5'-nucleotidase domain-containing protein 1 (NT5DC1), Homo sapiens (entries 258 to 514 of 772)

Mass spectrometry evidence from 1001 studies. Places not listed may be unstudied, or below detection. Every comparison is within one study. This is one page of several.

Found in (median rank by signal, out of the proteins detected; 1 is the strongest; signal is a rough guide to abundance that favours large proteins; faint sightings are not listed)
* pluripotent stem cells; rank 2000 of 5600 (1 study)
* kidney tubulointerstitium; rank 2200 of 6800 (1 study)
* medulla oblongata; rank 1400 of 2900 (1 study)
* kidney tubular epithelial cells; rank 2600 of 9200 (1 study)
* BT-20 cells; rank 2100 of 6000 (2 studies, 2000 to 2200)
* C-28/I2 cells; rank 1700 of 3800 (1 study)
* K562 cells; rank 2100 of 6100 (21 studies, middle half 1700 to 2800)
* metastatic pancreatic ductal adenocarcinoma tumor; rank 2200 of 7000 (1 study)
* urothelial cells; rank 2300 of 7500 (1 study)
* SW1990 cells; rank 2300 of 7000 (1 study)
* DLD-1 cells; rank 2600 of 8900 (3 studies, 2100 to 6400)
* liver; rank 1900 of 4800 (17 studies, middle half 1400 to 2300)
* NCI-H929 cells; rank 2500 of 8500 (1 study)
* pericytes (Homo sapiens with Human immunodeficiency virus 1 with Severe acute respiratory syndrome coronavirus 2); rank 2200 of 6500 (1 study)
* bone marrow mesenchymal stem cells; rank 2300 of 7100 (1 study)
* HAP1 cells; rank 2300 of 7100 (10 studies, middle half 1900 to 2700)
* T47D cells; rank 1900 of 4800 (7 studies, 1500 to 2800)
* CD4+ CAR-T cells; rank 1900 of 5100 (1 study)
* pericytes (Homo sapiens with Severe acute respiratory syndrome coronavirus 2); rank 2200 of 6500 (1 study)
* NCI-H838 cells; rank 1500 of 3100 (1 study)
* DKFZ-BT66 cells; rank 2100 of 5700 (1 study)
* OCI-Ly1 cells; rank 2400 of 7900 (1 study)
* liver spheroids; rank 2100 of 5900 (1 study)
* sperm; rank 1800 of 4500 (4 studies, 1400 to 2500)
* frontal cortex; rank 2000 of 5500 (2 studies, 2000 to 2100)
* NCI-H660 cells; rank 2700 of 9500 (1 study)
* Huh-7 Lunet cells; rank 1400 of 2700 (1 study)
* NB4 cells; rank 1900 of 4900 (2 studies, 1600 to 2200)
* MOLT-16 cells; rank 1600 of 3400 (1 study)
* ARPE-19 cells; rank 2200 of 6600 (2 studies, 2000 to 2500)
* hepatocytes; rank 1800 of 4100 (7 studies, 1500 to 3100)
* 22Rv1 cells; rank 2000 of 5100 (9 studies, middle half 1400 to 2100)
* heart left ventricle; rank 2300 of 6800 (2 studies, 1700 to 2900)
* myotubes; rank 1900 of 4800 (1 study)
* SUIT-2 cells; rank 1400 of 2500 (1 study)
* lentoid bodies; rank 2600 of 8700 (1 study)
* Mono-Mac-6 cells; rank 2200 of 6000 (1 study)
* OKF6/TERT1 cells; rank 1800 of 4100 (1 study)
* LUHMES cells; rank 1900 of 4700 (2 studies, 1900 to 2000)
* BLM cells; rank 2500 of 7700 (1 study)
* urothelial cells (Homo sapiens with BK polyomavirus); rank 2400 of 7500 (1 study)
* cultured adipocytes; rank 2200 of 6000 (1 study)
* NCI-H292 cells; rank 1300 of 2000 (1 study)
* iPSC-derived midbrain progenitor cells; rank 2300 of 6700 (1 study)
* SIG-M5 cells; rank 2200 of 5800 (1 study)
* HPAF-II cells; rank 1700 of 3800 (2 studies, 1700 to 1800)
* U251 cells; rank 2300 of 6600 (2 studies, 1300 to 3300)
* SCC13 cells; rank 1900 of 4400 (1 study)
* keratinocytes; rank 1800 of 4100 (6 studies, 1200 to 2100)
* cerebral organoids; rank 2300 of 6500 (6 studies, 1200 to 4100)
* low-grade serous ovarian carcinoma cell lines; rank 2100 of 5500 (1 study)
* Huh7 cells (Homo sapiens with Severe acute respiratory syndrome coronavirus 2); rank 2200 of 5900 (2 studies, 1700 to 2700)
* renal proximal tubular epithelial cells; rank 2500 of 7500 (1 study)
* HEK293A cells; rank 1900 of 4400 (1 study)
* mobilized peripheral blood CD34+ cells; rank 2600 of 8300 (1 study)
* NIH:OVCAR-3 cells; rank 2000 of 4900 (1 study)
* LP-1 cells; rank 2600 of 8100 (1 study)
* HFFF-TERT fibroblasts; rank 2400 of 6900 (2 studies, 2300 to 2500)
* KCNR cells; rank 2700 of 8700 (1 study)
* neuroblastoma cells; rank 1500 of 2700 (2 studies, 1100 to 1900)
* KM12C cells; rank 2400 of 6800 (1 study)
* UPMM3 cells; rank 1600 of 3200 (1 study)
* colon mucosa; rank 1900 of 4200 (3 studies, 1400 to 2300)
* lung; rank 2200 of 5800 (5 studies, 1900 to 3700)
* KGN cells; rank 1900 of 4100 (3 studies, 1700 to 2700)
* CD8+ CAR-T cells; rank 2300 of 6400 (1 study)
* lung tumor; rank 2400 of 6600 (3 studies, 1800 to 4200)
* hTERT RPE-1 cells; rank 2500 of 7100 (3 studies, 1600 to 2500)
* BEAS-2B cells; rank 2100 of 5100 (2 studies, 1700 to 2500)
* iPSC-derived podocytes; rank 1700 of 3400 (1 study)
* dermal microvascular endothelial cells; rank 2400 of 6700 (2 studies, 2100 to 2600)
* HFFF-TERT fibroblasts (Homo sapiens with Vaccinia virus); rank 2400 of 6900 (2 studies, 2300 to 2500)
* LNCaP-abl cells; rank 1300 of 1900 (1 study)
* OPM-2 cells; rank 2600 of 8100 (1 study)
* SW48 cells; rank 1700 of 3400 (1 study)
* neutrophils; rank 1800 of 3900 (2 studies, 1700 to 2000)
* trophoblast stem cells; rank 2100 of 5200 (2 studies, 1400 to 2900)
* RPTEC/TERT1 cells; rank 1700 of 3300 (2 studies)
* SU-DIPGXIII cells; rank 1500 of 2600 (1 study)
* iPSC-derived macrophages; rank 2500 of 7200 (2 studies, 1900 to 3100)
* left ventricle; rank 2100 of 5000 (5 studies, 2000 to 2700)
* MKL-1 cells (Homo sapiens with Merkel cell polyomavirus); rank 1900 of 3900 (1 study)
* HBEC3-KT cells; rank 2000 of 4600 (1 study)
* Huh7 cells (Homo sapiens with MERS coronavirus); rank 2500 of 6900 (1 study)
* HPB-ALL cells; rank 1700 of 3200 (1 study)
* ChiPS4 cells; rank 1800 of 3900 (1 study)
* cortical organoids; rank 2000 of 4700 (2 studies, 960 to 3100)
* coronary artery smooth muscle cells; rank 1800 of 3600 (2 studies, 1700 to 1900)
* leukemic stem/progenitor cells; rank 2600 of 7800 (1 study)
* bladder cancer cell lines; rank 2100 of 4900 (1 study)
* luminal progenitor cells; rank 2300 of 5800 (1 study)
* pancreatic cancer cell lines; rank 1800 of 3500 (1 study)
* ERα-CALUX cells; rank 2100 of 4700 (1 study)
* MFM223 and MDA-MB-231 cells; rank 2500 of 6900 (1 study)
* small airway; rank 1500 of 2600 (1 study)
* synovial fibroblasts; rank 2300 of 6000 (1 study)
* ECRF24 cells; rank 1700 of 3300 (1 study)
* QBI-293 cells; rank 2500 of 7000 (1 study)
* MCF10A cells; rank 2300 of 5600 (7 studies, 1200 to 2700)
* BJ-5ta cells; rank 2400 of 6400 (1 study)
* OVCAR-8 cells; rank 2400 of 6300 (2 studies, 1400 to 3400)
* HEL cells; rank 2300 of 5500 (1 study)
* HT-1080 cells; rank 2200 of 5000 (5 studies, 1600 to 2700)
* HPDE cells; rank 1500 of 2500 (1 study)
* HepG2 cells; rank 2400 of 6000 (20 studies, middle half 1900 to 2800)
* LPS141 cells; rank 2500 of 6600 (1 study)
* B cells; rank 2100 of 4900 (2 studies, 1600 to 2700)
* PANC-1 and stellate cell co-culture; rank 1400 of 2200 (1 study)
* NCI-H1975 cells; rank 2300 of 5500 (2 studies, 1800 to 2700)
* H4 neuroglioma cells; rank 1800 of 3500 (1 study)
* UMRC-2 cells; rank 1500 of 2400 (1 study)
* HEL92.1.7 cells; rank 2400 of 5800 (1 study)
* HLE-B3 cells; rank 2100 of 4600 (1 study)
* H460 cells; rank 2200 of 4800 (2 studies, 1700 to 2600)
* BE(2)-C cells; rank 2300 of 5400 (2 studies, 1700 to 2900)
* bronchial epithelial cells (Homo sapiens with Severe acute respiratory syndrome-related coronavirus); rank 2300 of 5400 (1 study)
* prefrontal cortex; rank 2900 of 8500 (1 study)
* PLB-985 cells; rank 2400 of 5900 (1 study)
* SK-N-BE(2) cells; rank 2500 of 6600 (2 studies, 2100 to 2900)
* LN-18 cells; rank 1500 of 2300 (1 study)
* Burkitt lymphoma tumor; rank 2200 of 4900 (1 study)
* bronchial epithelial cells (Homo sapiens with Severe acute respiratory syndrome coronavirus 2); rank 2300 of 5400 (1 study)
* bone marrow mesenchymal stromal cells; rank 2400 of 5800 (1 study)
* COR-L24 cells; rank 2900 of 8500 (1 study)
* RPE1 cells; rank 2100 of 4600 (3 studies, 1400 to 2500)
* MDA-MB-231 cells; rank 2400 of 5700 (21 studies, middle half 1800 to 2900)
* hippocampal graft (Homo sapiens with Mus musculus); rank 2800 of 7600 (1 study)
* BT12 cells; rank 1500 of 2400 (1 study)
* neural progenitor cells; rank 2700 of 7300 (3 studies, 2700 to 3800)
* low-density neutrophils; rank 1800 of 3100 (1 study)
* SK-BR-3 cells; rank 2400 of 5600 (3 studies, 1400 to 3700)
* thoracic aorta; rank 2600 of 6800 (1 study)
* OCI-AML3 cells; rank 2300 of 5200 (2 studies, 1700 to 2900)
* 451Lu cells; rank 2000 of 4000 (1 study)
* Hs 578T cells; rank 2400 of 5600 (2 studies, 1000 to 3800)
* CD4+CCR6+ T cells; rank 2300 of 5000 (1 study)
* SH-SY5Y cells; rank 2800 of 7500 (13 studies, middle half 2400 to 3100)
* HL-60 cells; rank 2400 of 5500 (4 studies, 2300 to 2800)
* UM-UC-3 cells; rank 2100 of 4100 (2 studies, 1400 to 2700)
* left atrium; rank 2300 of 5300 (1 study)
* HGEK-16 gingival keratinocytes (Homo sapiens with Aggregatibacter actinomycetemcomitans); rank 1900 of 3300 (1 study)
* HGEK-16 gingival keratinocytes (Homo sapiens with Aggregatibacter aphrophilus); rank 1900 of 3300 (1 study)
* T24 cells; rank 2500 of 5700 (3 studies, 960 to 3600)
* AML blasts; rank 2500 of 5800 (2 studies, 1900 to 3000)
* visceral adipose tissue; rank 1600 of 2500 (1 study)
* THP-1 cells; rank 2500 of 5900 (9 studies, middle half 1600 to 2700)
* Ewing sarcoma xenograft tumors (Homo sapiens with Mus musculus); rank 2400 of 5600 (1 study)
* A-498 cells; rank 2400 of 5300 (2 studies, 1700 to 3100)
* Kasumi-1 cells; rank 2200 of 4500 (3 studies, 2200 to 2300)
* HGEK-16 gingival keratinocytes (Homo sapiens with Aggregatibacter aphrophilus with Aggregatibacter actinomycetemcomitans); rank 1900 of 3300 (1 study)
* myocardium; rank 2500 of 6000 (1 study)
* A375 cells; rank 2600 of 6200 (10 studies, middle half 2500 to 3100)
* WM-266-4 cells; rank 1600 of 2500 (1 study)
* UPMM2 cells; rank 1800 of 3000 (1 study)
* UPMD2 cells; rank 1900 of 3200 (1 study)
* pancreatic islets; rank 2100 of 4100 (2 studies, 1900 to 2300)
* PC-3 cells; rank 2700 of 6400 (9 studies, middle half 2100 to 3000)
* diffuse intrinsic pontine glioma cells; rank 2100 of 3800 (1 study)
* HepAD38 cells; rank 2200 of 4400 (1 study)
* NT2-D1 cells; rank 2300 of 4800 (1 study)
* PNT1A cells; rank 2500 of 5300 (1 study)
* prostate; rank 2300 of 4700 (2 studies, 1700 to 2900)
* head and neck squamous cell carcinoma tumor; rank 3200 of 9200 (1 study)
* alveolar type 2 epithelial cells; rank 1700 of 2600 (1 study)
* JSQ-3 cells; rank 1900 of 3300 (1 study)
* BJ fibroblasts; rank 1700 of 2500 (1 study)
* OVCAR-3 cells; rank 3200 of 8700 (2 studies, 1700 to 4600)
* colorectal tumor; rank 2400 of 5100 (4 studies, 2000 to 3700)
* bronchial epithelial cells; rank 2300 of 4600 (2 studies)
* ES-2 cells; rank 2400 of 4800 (1 study)
* tumor pericytes; rank 2600 of 5600 (1 study)
* MOLT-4 cells; rank 2600 of 5600 (2 studies, 1800 to 3300)
* LX-2 cells; rank 2900 of 7300 (2 studies, 2700 to 3100)
* IMR-90 cells; rank 3000 of 7500 (1 study)
* hepatocyte spheroids; rank 2000 of 3400 (2 studies, 1800 to 2200)
* HFFF-TERT fibroblasts (Homo sapiens with Human betaherpesvirus 5); rank 2900 of 7000 (2 studies, 2800 to 3000)
* ileum; rank 2100 of 3500 (1 study)
* mesenchymal stem cells; rank 2800 of 6300 (3 studies, 1800 to 4200)
* SET-2 cells; rank 2700 of 5900 (1 study)
* breast; rank 2700 of 5900 (1 study)
* CHME3 cells; rank 2100 of 3800 (1 study)
* transplanted colon organoids; rank 2400 of 4700 (1 study)
* TT cells; rank 3200 of 8100 (1 study)
* Ewing sarcoma cells; rank 3000 of 7300 (1 study)
* Capan-2 cells; rank 2100 of 3700 (2 studies, 1600 to 2600)
* CCRF-CEM cells; rank 2100 of 3600 (1 study)
* hippocampus; rank 2400 of 4800 (1 study)
* platelets; rank 2100 of 3500 (3 studies, 1300 to 2700)
* lung microvascular endothelial cells; rank 2400 of 4600 (1 study)
* KURAMOCHI cells; rank 2500 of 5100 (1 study)
* CD3+ T cells; rank 2000 of 3100 (1 study)
* EOL-1 cells; rank 2700 of 5900 (1 study)
* THP-1 macrophages; rank 2500 of 4900 (5 studies, 1400 to 3100)
* H226 cells; rank 2000 of 3100 (1 study)
* Hs 766T cells; rank 1900 of 2700 (1 study)
* AC16 cells; rank 2900 of 6500 (2 studies, 2800 to 3000)
* NLF cells; rank 2200 of 3600 (1 study)
* colon; rank 2500 of 4600 (4 studies, 700 to 2800)
* honeycomb cyst airway; rank 2200 of 3500 (1 study)
* lung adenocarcinoma cells; rank 3100 of 7100 (2 studies, 2100 to 4100)
* spleen; rank 2100 of 3200 (1 study)
* KYSE-270 cells; rank 3300 of 8300 (1 study)
* MEG-01 cells; rank 3100 of 7300 (2 studies, 2600 to 3700)
* colon goblet cells; rank 3000 of 6800 (1 study)
* patient-derived tumoroids; rank 3000 of 6600 (1 study)
* D283 Med cells; rank 3600 of 9600 (1 study)
* AML cells; rank 2800 of 5800 (4 studies, 2400 to 3300)
* breast tumor; rank 2600 of 4900 (3 studies, 2400 to 2600)
* melanoma; rank 3200 of 7400 (2 studies, 1800 to 4500)
* mitral valve; rank 2000 of 3000 (1 study)
* monocyte-derived macrophages; rank 2800 of 5800 (4 studies, 1500 to 3400)
* KBM-7 cells; rank 3200 of 7500 (1 study)
* induced regulatory T cells; rank 2200 of 3500 (1 study)
* blastocyst; rank 2800 of 5800 (1 study)
* aortic valve; rank 2300 of 3800 (1 study)
* dorsolateral prefrontal cortex; rank 2000 of 2800 (1 study)
* THP-1 macrophages (Homo sapiens with Vaccinia virus); rank 3200 of 7200 (1 study)
* HGEK-16 gingival keratinocytes; rank 2100 of 3100 (1 study)
* SQ20B cells; rank 2100 of 3200 (1 study)
* JJN-3 cells; rank 3400 of 8400 (1 study)
* limbal epithelial stem cells; rank 2400 of 4100 (1 study)
* microglia; rank 3200 of 7200 (1 study)
* iPSC-derived astrocytes (Homo sapiens with JC polyomavirus); rank 3300 of 7600 (1 study)
* embryoid bodies; rank 3200 of 7200 (1 study)
* stem cell-derived islets; rank 2600 of 4700 (1 study)
* KMS-34 cells; rank 2600 of 4700 (1 study)
* 3D bone model; rank 2200 of 3300 (1 study)
* SK-N-BE(2)-C cells; rank 2600 of 4700 (1 study)
* bone marrow mesenchymal progenitor cells; rank 2300 of 3500 (1 study)
* blood neutrophils; rank 2500 of 4100 (5 studies, 1900 to 2900)
* iPSC-derived neurons; rank 3200 of 6900 (5 studies, 810 to 4700)
* endothelial cells; rank 2500 of 4300 (1 study)
* A2780 cells; rank 3300 of 7300 (3 studies, 2000 to 3800)
* OMM2.3 cells; rank 2200 of 3300 (1 study)
* CD34+ hematopoietic stem/progenitor cells; rank 3200 of 7000 (1 study)
* Tig120 fibroblasts; rank 2300 of 3500 (1 study)
* PSN1 cells; rank 3700 of 8900 (1 study)
* premotor cortex; rank 2400 of 3700 (1 study)
* pancreatic stroma; rank 2900 of 5300 (1 study)
* iPSC-derived microglia; rank 3200 of 6700 (2 studies, 2500 to 3900)
* glioblastoma stem cells; rank 2300 of 3400 (1 study)
* A375R cells; rank 3000 of 5600 (1 study)
* SK-HEP-1 cells; rank 2400 of 3600 (1 study)
* skin organoid epidermis; rank 3300 of 7100 (1 study)
* SK-N-BE(2) cells (Homo sapiens with Human alphaherpesvirus 3); rank 3000 of 5600 (1 study)
* NCI-H23 cells; rank 3100 of 6100 (2 studies, 1600 to 4600)
* MV4-11 cells; rank 3300 of 6700 (4 studies, 1400 to 4600)
* monocyte-derived mature dendritic cells; rank 2500 of 3900 (1 study)
* IGROV1 cells; rank 2900 of 5200 (1 study)
* MRC-5 cells; rank 2700 of 4700 (2 studies, 2300 to 3200)
* liver metastasis; rank 3400 of 7000 (1 study)
* aortic endothelial cells; rank 3100 of 6100 (2 studies, 2400 to 3900)
* cerebral cortex; rank 3000 of 5600 (3 studies, 1900 to 3500)
* dermal fibroblasts; rank 3100 of 5800 (5 studies, 2500 to 3900)
* SK-N-SH cells (Homo sapiens with Severe acute respiratory syndrome coronavirus 2); rank 2800 of 4600 (1 study)
* HUVEC; rank 3800 of 8500 (3 studies, 2200 to 4400)
* CD34+ bone marrow cells; rank 2600 of 4100 (1 study)